**Os09g0378300 leucine--tRNA ligase in Oryza sativa**

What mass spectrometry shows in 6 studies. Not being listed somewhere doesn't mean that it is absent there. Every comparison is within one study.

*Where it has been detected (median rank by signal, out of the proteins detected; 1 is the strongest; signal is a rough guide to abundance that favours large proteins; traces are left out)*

seed | rank 690 of 6000 (1 study)
leaf | rank 970 of 7500 (3 studies, 810 to 1800)
cultured cells | rank 680 of 1900 (1 study)
seedling | rank 1700 of 4200 (1 study)
shoot (Oryza sativa with Rhizoctonia solani) | rank 1800 of 4300 (1 study)
shoot | rank 1800 of 4300 (1 study)

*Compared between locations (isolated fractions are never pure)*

Oryza sativa; seed vs leaf: 1.8× higher (n=3)